== Oryza sativa Glutathione synthetase (OsGS3) ==

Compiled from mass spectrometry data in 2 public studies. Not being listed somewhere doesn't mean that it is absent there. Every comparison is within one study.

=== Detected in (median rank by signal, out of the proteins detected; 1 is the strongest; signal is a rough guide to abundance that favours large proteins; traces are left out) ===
  leaf; #2500 of 7700 (2 studies, 1600 to 3400)
  seed; #2700 of 6000 (1 study)

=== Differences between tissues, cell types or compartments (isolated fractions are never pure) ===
  seed vs leaf [Oryza sativa]: 2× lower (n=3)